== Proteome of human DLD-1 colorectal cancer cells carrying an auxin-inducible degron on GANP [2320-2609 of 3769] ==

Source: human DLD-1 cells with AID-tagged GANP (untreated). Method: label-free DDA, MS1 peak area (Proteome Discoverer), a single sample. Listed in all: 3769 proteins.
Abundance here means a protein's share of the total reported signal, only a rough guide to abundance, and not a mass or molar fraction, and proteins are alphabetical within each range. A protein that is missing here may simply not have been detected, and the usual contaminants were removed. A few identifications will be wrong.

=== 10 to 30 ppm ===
gene name,accession,name
AAGAB,Q6PD74,Alpha- and gamma-adaptin-binding protein p34
ABCC4,O15439,ATP-binding cassette sub-family C member 4
ACBD3,Q9H3P7,Golgi resident protein GCP60
ACTR1B,P42025,Beta-centractin
ADGRG1,Q9Y653,Adhesion G-protein coupled receptor G1
ADPGK,Q9BRR6,ADP-dependent glucokinase
AGPAT5,Q9NUQ2,1-acyl-sn-glycerol-3-phosphate acyltransferase epsilon
AIFM2,Q9BRQ8,Ferroptosis suppressor protein 1
AJUBA,Q96IF1,LIM domain-containing protein ajuba
AK4,P27144,"Adenylate kinase 4, mitochondrial"
AKT1S1,Q96B36,Proline-rich AKT1 substrate 1
ANKRD22,Q5VYY1,Ankyrin repeat domain-containing protein 22
AP3D1,O14617,AP-3 complex subunit delta-1
APOO,Q9BUR5,MICOS complex subunit MIC26
ARAP1,Q96P48,"Arf-GAP with Rho-GAP domain, ANK repeat and PH domain-containing protein 1"
ARG2,P78540,"Arginase-2, mitochondrial"
ARHGAP32,A7KAX9,Rho GTPase-activating protein 32
ARHGEF7,Q14155,Rho guanine nucleotide exchange factor 7
ASPSCR1,Q9BZE9,Tether containing UBX domain for GLUT4
ATAD2,Q6PL18,ATPase family AAA domain-containing protein 2
ATXN2,Q99700,Ataxin-2
B4GALT1,P15291,"Beta-1,4-galactosyltransferase 1"
BAX,Q07812,Apoptosis regulator BAX
BDH1,Q02338,"D-beta-hydroxybutyrate dehydrogenase, mitochondrial"
BID,P55957,BH3-interacting domain death agonist
BRK1,Q8WUW1,Protein BRICK1
CADM1,Q9BY67,Cell adhesion molecule 1
CARHSP1,Q9Y2V2,Calcium-regulated heat-stable protein 1
CASK,O14936,Peripheral plasma membrane protein CASK
CCDC86,Q9H6F5,Coiled-coil domain-containing protein 86
CDC42BPB,Q9Y5S2,Serine/threonine-protein kinase MRCK beta
CDK2,P24941,Cyclin-dependent kinase 2
CDK2AP1,O14519,Cyclin-dependent kinase 2-associated protein 1
CDKN2AIPNL,Q96HQ2,CDKN2AIP N-terminal-like protein
CFAP298,P57076,Cilia- and flagella-associated protein 298
CHCHD2,Q9Y6H1,Coiled-coil-helix-coiled-coil-helix domain-containing protein 2
CHD3,Q12873,Chromodomain-helicase-DNA-binding protein 3
CHID1,Q9BWS9,Chitinase domain-containing protein 1
CHLSN,Q9BRJ6,Protein cholesin
CHRAC1,Q9NRG0,Chromatin accessibility complex protein 1
CLPB,Q9H078,Mitochondrial disaggregase
CLPTM1L,Q96KA5,Lipid scramblase CLPTM1L
CMBL,Q96DG6,Carboxymethylenebutenolidase homolog
CNOT2,Q9NZN8,CCR4-NOT transcription complex subunit 2
COG1,Q8WTW3,Conserved oligomeric Golgi complex subunit 1
COG5,Q9UP83,Conserved oligomeric Golgi complex subunit 5
COG7,P83436,Conserved oligomeric Golgi complex subunit 7
COIL,P38432,Coilin
COQ9,O75208,"Ubiquinone biosynthesis protein COQ9, mitochondrial"
CORO7,P57737,Coronin-7
CRELD2,Q6UXH1,Protein disulfide isomerase CRELD2
CRKL,P46109,Crk-like protein
CRNKL1,Q9BZJ0,Crooked neck-like protein 1
CRYBG1,Q9Y4K1,Beta/gamma crystallin domain-containing protein 1
CWC22,Q9HCG8,Pre-mRNA-splicing factor CWC22 homolog
CXADR,P78310,Coxsackievirus and adenovirus receptor
DAG1,Q14118,Dystroglycan 1
DCTN3,O75935,Dynactin subunit 3
DCTN4,Q9UJW0,Dynactin subunit 4
DCTN5,Q9BTE1,Dynactin subunit 5
DCUN1D1,Q96GG9,DCN1-like protein 1
DDX19A,Q9NUU7,ATP-dependent RNA helicase DDX19A
DDX20,Q9UHI6,Probable ATP-dependent RNA helicase DDX20
DENND4C,Q5VZ89,DENN domain-containing protein 4C
DHX16,O60231,Pre-mRNA-splicing factor ATP-dependent RNA helicase DHX16
DPP7,Q9UHL4,Dipeptidyl peptidase 2
DUS1L,Q6P1R4,tRNA-dihydrouridine(16/17) synthase [NAD(P)(+)]-like
EFHD2,Q96C19,EF-hand domain-containing protein D2
EHHADH,Q08426,Peroxisomal bifunctional enzyme
EIF3C,Q99613,Eukaryotic translation initiation factor 3 subunit C
EMC6,Q9BV81,ER membrane protein complex subunit 6
EPB41,P11171,Protein 4.1
EPHA2,P29317,Ephrin type-A receptor 2
ERAL1,O75616,"GTPase Era, mitochondrial"
ERI1,Q8IV48,3'-5' exoribonuclease 1
EXOSC1,Q9Y3B2,Exosome complex component CSL4
FAM162A,Q96A26,Protein FAM162A
FAM91A1,Q658Y4,Protein FAM91A1
FAR1,Q8WVX9,Fatty acyl-CoA reductase 1
FIS1,Q9Y3D6,Mitochondrial fission 1 protein
FKBP11,Q9NYL4,Peptidyl-prolyl cis-trans isomerase FKBP11
FMR1,Q06787,Fragile X messenger ribonucleoprotein 1
FOXA1,P55317,Hepatocyte nuclear factor 3-alpha
FOXK1,P85037,Forkhead box protein K1
GAA,P10253,Lysosomal alpha-glucosidase
GAN,Q9H2C0,Gigaxonin
GATB,O75879,"Glutamyl-tRNA(Gln) amidotransferase subunit B, mitochondrial"
GATD1,Q8NB37,Glutamine amidotransferase-like class 1 domain-containing protein 1
GCLM,P48507,Glutamate--cysteine ligase regulatory subunit
GM2A,P17900,Ganglioside GM2 activator
GNPDA1,P46926,Glucosamine-6-phosphate deaminase 1
GPC1,P35052,Glypican-1
GPRC5A,Q8NFJ5,Retinoic acid-induced protein 3
GSDMD,P57764,Gasdermin-D
GTF2B,Q00403,Transcription initiation factor IIB
GTF3C1,Q12789,General transcription factor 3C polypeptide 1
H1-10,Q92522,Histone H1.10
H3C1,P68431,Histone H3.1
HAX1,O00165,HCLS1-associated protein X-1
HDDC2,Q7Z4H3,5'-deoxynucleotidase HDDC2
HERC4,Q5GLZ8,Probable E3 ubiquitin-protein ligase HERC4
HEXA,P06865,Beta-hexosaminidase subunit alpha
HEXIM1,O94992,Protein HEXIM1
HIGD1A,Q9Y241,"HIG1 domain family member 1A, mitochondrial"
HIP1R,O75146,Huntingtin-interacting protein 1-related protein
HLA-C,P10321,"HLA class I histocompatibility antigen, C alpha chain"
HOOK1,Q9UJC3,Protein Hook homolog 1
HPF1,Q9NWY4,Histone PARylation factor 1
HSD17B11,Q8NBQ5,Estradiol 17-beta-dehydrogenase 11
ICAM1,P05362,Intercellular adhesion molecule 1
IFT25,Q9Y547,Intraflagellar transport protein 25 homolog
KIF11,P52732,Kinesin-like protein KIF11
KIF2C,Q99661,Kinesin-like protein KIF2C
KLK6,Q92876,Kallikrein-6
LMCD1,Q9NZU5,LIM and cysteine-rich domains protein 1
LRCH4,O75427,Leucine-rich repeat and calponin homology domain-containing protein 4
LRRC1,Q9BTT6,Leucine-rich repeat-containing protein 1
LRRC58,Q96CX6,Leucine-rich repeat-containing protein 58
MACROH2A2,Q9P0M6,Core histone macro-H2A.2
MAVS,Q7Z434,Mitochondrial antiviral-signaling protein
MDN1,Q9NU22,Midasin
MGME1,Q9BQP7,Mitochondrial genome maintenance exonuclease 1
MIA3,Q5JRA6,Transport and Golgi organization protein 1 homolog
MICALL2,Q8IY33,MICAL-like protein 2
MICOS13,Q5XKP0,MICOS complex subunit MIC13
MNAT1,P51948,CDK-activating kinase assembly factor MAT1
MON2,Q7Z3U7,Protein MON2 homolog
MRPL15,Q9P015,Large ribosomal subunit protein uL15m
MRPL20,Q9BYC9,Large ribosomal subunit protein bL20m
MRPL28,Q13084,Large ribosomal subunit protein bL28m
MRPL38,Q96DV4,Large ribosomal subunit protein mL38
MRPL49,Q13405,Large ribosomal subunit protein mL49
MRPS16,Q9Y3D3,Small ribosomal subunit protein bS16m
MRPS31,Q92665,Small ribosomal subunit protein mS31
MRPS34,P82930,Small ribosomal subunit protein mS34
MTA2,O94776,Metastasis-associated protein MTA2
NCAPG2,Q86XI2,Condensin-2 complex subunit G2
NDUFA2,O43678,NADH dehydrogenase [ubiquinone] 1 alpha subcomplex subunit 2
NDUFAF7,Q7L592,"Protein arginine methyltransferase NDUFAF7, mitochondrial"
NFKB2,Q00653,Nuclear factor NF-kappa-B p100 subunit
NFS1,Q9Y697,Cysteine desulfurase
NLRP2,Q9NX02,"NACHT, LRR and PYD domains-containing protein 2"
NOB1,Q9ULX3,RNA-binding protein NOB1
NOC3L,Q8WTT2,Nucleolar complex protein 3 homolog
NOL3,O60936,Nucleolar protein 3
NOP16,Q9Y3C1,Nucleolar protein 16
NR2F2,P24468,COUP transcription factor 2
NUDCD3,Q8IVD9,NudC domain-containing protein 3
NUDT9,Q9BW91,"ADP-ribose pyrophosphatase, mitochondrial"
OGFOD1,Q8N543,Prolyl 3-hydroxylase OGFOD1
OTUD6B,Q8N6M0,Deubiquitinase OTUD6B
OXSR1,O95747,Serine/threonine-protein kinase OSR1
PALD1,Q9ULE6,Paladin
PALS1,Q8N3R9,Protein PALS1
PATJ,Q8NI35,InaD-like protein
PC,P11498,"Pyruvate carboxylase, mitochondrial"
PCYT1A,P49585,Choline-phosphate cytidylyltransferase A
PCYT2,Q99447,Ethanolamine-phosphate cytidylyltransferase
PDCD4,Q53EL6,Programmed cell death protein 4
PEF1,Q9UBV8,Peflin
PELO,Q9BRX2,Protein pelota homolog
PEX14,O75381,Peroxisomal membrane protein PEX14
PEX3,P56589,Peroxisomal biogenesis factor 3
PFDN4,Q9NQP4,Prefoldin subunit 4
PIN4,Q9Y237,Peptidyl-prolyl cis-trans isomerase NIMA-interacting 4
PIP4K2C,Q8TBX8,Phosphatidylinositol 5-phosphate 4-kinase type-2 gamma
PMM2,O15305,Phosphomannomutase 2
PNO1,Q9NRX1,RNA-binding protein PNO1
POFUT1,Q9H488,GDP-fucose protein O-fucosyltransferase 1
POLA2,Q14181,DNA polymerase alpha subunit B
POLD2,P49005,DNA polymerase delta subunit 2
POLR1B,Q9H9Y6,DNA-directed RNA polymerase I subunit RPA2
POLR1G,O15446,DNA-directed RNA polymerase I subunit RPA34
POLR2D,O15514,DNA-directed RNA polymerase II subunit RPB4
POLR2G,P62487,DNA-directed RNA polymerase II subunit RPB7
POLR2K,P53803,"DNA-directed RNA polymerases I, II, and III subunit RPABC4"
PPAN,Q9NQ55,Suppressor of SWI4 1 homolog
PPCS,Q9HAB8,Phosphopantothenate--cysteine ligase
PPFIA1,Q13136,Liprin-alpha-1
PPIC,P45877,Peptidyl-prolyl cis-trans isomerase C
PPIG,Q13427,Peptidyl-prolyl cis-trans isomerase G
PPIL3,Q9H2H8,Peptidyl-prolyl cis-trans isomerase-like 3
PPM1A,P35813,Protein phosphatase 1A
PPP1R10,Q96QC0,Serine/threonine-protein phosphatase 1 regulatory subunit 10
PPP1R21,Q6ZMI0,Protein phosphatase 1 regulatory subunit 21
PPP1R7,Q15435,Protein phosphatase 1 regulatory subunit 7
PPP3CA,Q08209,Protein phosphatase 3 catalytic subunit alpha
PPP4R1,Q8TF05,Serine/threonine-protein phosphatase 4 regulatory subunit 1
PPP4R3A,Q6IN85,Serine/threonine-protein phosphatase 4 regulatory subunit 3A
PRKAA1,Q13131,5'-AMP-activated protein kinase catalytic subunit alpha-1
PRMT3,O60678,Protein arginine N-methyltransferase 3
PRSS8,Q16651,Prostasin
PSMB8,P28062,Proteasome subunit beta type-8
PSMG1,O95456,Proteasome assembly chaperone 1
PTMS,P20962,Parathymosin
Q6ZSR9,Q6ZSR9,Uncharacterized protein FLJ45252
QRSL1,Q9H0R6,"Glutamyl-tRNA(Gln) amidotransferase subunit A, mitochondrial"
RAB11B,Q15907,Ras-related protein Rab-11B
RAB13,P51153,Ras-related protein Rab-13
RAB3B,P20337,Ras-related protein Rab-3B
RAB8B,Q92930,Ras-related protein Rab-8B
RABGGTB,P53611,Geranylgeranyl transferase type-2 subunit beta
RABL3,Q5HYI8,Rab-like protein 3
RBM27,Q9P2N5,RNA-binding protein 27
RCOR1,Q9UKL0,REST corepressor 1
RDH11,Q8TC12,Retinol dehydrogenase 11
RDH13,Q8NBN7,Retinol dehydrogenase 13
RHOB,P62745,Rho-related GTP-binding protein RhoB
RHOC,P08134,Rho-related GTP-binding protein RhoC
RHOF,Q9HBH0,Rho-related GTP-binding protein RhoF
RING1,Q06587,E3 ubiquitin-protein ligase RING1
RNF114,Q9Y508,E3 ubiquitin-protein ligase RNF114
RNF20,Q5VTR2,E3 ubiquitin-protein ligase BRE1A
RPE,Q96AT9,Ribulose-phosphate 3-epimerase
RPS6KA3,P51812,Ribosomal protein S6 kinase alpha-3
RRP8,O43159,Ribosomal RNA-processing protein 8
RSF1,Q96T23,Remodeling and spacing factor 1
RTF2,Q9BY42,Replication termination factor 2
SCO1,O75880,"Protein SCO1 homolog, mitochondrial"
SCOC,Q9UIL1,Short coiled-coil protein
SDF2,Q99470,Stromal cell-derived factor 2
SH3GL1,Q99961,Endophilin-A2
SH3KBP1,Q96B97,SH3 domain-containing kinase-binding protein 1
SLC35A4,L0R6Q1,SLC35A4 upstream open reading frame protein
SLC39A7,Q92504,Zinc transporter SLC39A7
SLC44A1,Q8WWI5,Choline transporter-like protein 1
SLC4A7,Q9Y6M7,Sodium bicarbonate cotransporter 3
SLC7A1,P30825,High affinity cationic amino acid transporter 1
SMPD4,Q9NXE4,Sphingomyelin phosphodiesterase 4
SNAPIN,O95295,SNARE-associated protein Snapin
SNX12,Q9UMY4,Sorting nexin-12
SPAG9,O60271,C-Jun-amino-terminal kinase-interacting protein 4
STAMBP,O95630,STAM-binding protein
STARD10,Q9Y365,START domain-containing protein 10
STAU1,O95793,Double-stranded RNA-binding protein Staufen homolog 1
STBD1,O95210,Starch-binding domain-containing protein 1
STIM1,Q13586,Stromal interaction molecule 1
STX12,Q86Y82,Syntaxin-12
SVIL,O95425,Supervillin
SYAP1,Q96A49,Synapse-associated protein 1
TACC1,O75410,Transforming acidic coiled-coil-containing protein 1
TACSTD2,P09758,Tumor-associated calcium signal transducer 2
TAP2,Q03519,Antigen peptide transporter 2
TAX1BP1,Q86VP1,Tax1-binding protein 1
TBC1D15,Q8TC07,TBC1 domain family member 15
TBL2,Q9Y4P3,Transducin beta-like protein 2
THEM6,Q8WUY1,Protein THEM6
THG1L,Q9NWX6,Probable tRNA(His) guanylyltransferase
THOC5,Q13769,THO complex subunit 5
TIMM23,O14925,Mitochondrial import inner membrane translocase subunit Tim23
TIMM8B,Q9Y5J9,Mitochondrial import inner membrane translocase subunit Tim8 B
TMEM165,Q9HC07,Putative divalent cation/proton antiporter TMEM165
TMEM245,Q9H330,Transmembrane protein 245
TMEM50A,O95807,Transmembrane protein 50A
TNNC1,P63316,"Troponin C, slow skeletal and cardiac muscles"
TNS3,Q68CZ2,Tensin-3
TOE1,Q96GM8,Target of EGR1 protein 1
TOR1A,O14656,Torsin-1A
TPD52L1,Q16890,Tumor protein D53
TRAM1,Q15629,Translocating chain-associated membrane protein 1
TRIP13,Q15645,Pachytene checkpoint protein 2 homolog
TRUB1,Q8WWH5,Pseudouridylate synthase TRUB1
TSSC4,Q9Y5U2,U5 small nuclear ribonucleoprotein TSSC4
UBAP2,Q5T6F2,Ubiquitin-associated protein 2
UBE2Z,Q9H832,Ubiquitin-conjugating enzyme E2 Z
UBXN7,O94888,UBX domain-containing protein 7
UCK2,Q9BZX2,Uridine-cytidine kinase 2
UQCC2,Q9BRT2,Ubiquinol-cytochrome c reductase complex assembly factor 2
URB2,Q14146,Unhealthy ribosome biogenesis protein 2 homolog
USP22,Q9UPT9,Ubiquitin carboxyl-terminal hydrolase 22
UTP14A,Q9BVJ6,U3 small nucleolar RNA-associated protein 14 homolog A
UTP3,Q9NQZ2,Something about silencing protein 10
VAMP7,P51809,Vesicle-associated membrane protein 7
VAT1,Q99536,Synaptic vesicle membrane protein VAT-1 homolog
VKORC1L1,Q8N0U8,Vitamin K epoxide reductase complex subunit 1-like protein 1
VMP1,Q96GC9,Vacuole membrane protein 1
VPS25,Q9BRG1,Vacuolar protein-sorting-associated protein 25
VPS45,Q9NRW7,Vacuolar protein sorting-associated protein 45
VRK1,Q99986,Serine/threonine-protein kinase VRK1
VRK2,Q86Y07,Serine/threonine-protein kinase VRK2
VWA8,A3KMH1,von Willebrand factor A domain-containing protein 8
WDR74,Q6RFH5,WD repeat-containing protein 74
XPO4,Q9C0E2,Exportin-4
YIPF3,Q9GZM5,Protein YIPF3
YKT6,O15498,Synaptobrevin homolog YKT6
ZC3H11A,O75152,Zinc finger CCCH domain-containing protein 11A
ZCCHC8,Q6NZY4,Zinc finger CCHC domain-containing protein 8
ZDHHC20,Q5W0Z9,Palmitoyltransferase ZDHHC20
ZNF622,Q969S3,Cytoplasmic 60S subunit biogenesis factor ZNF622
ZNRD2,O60232,Protein ZNRD2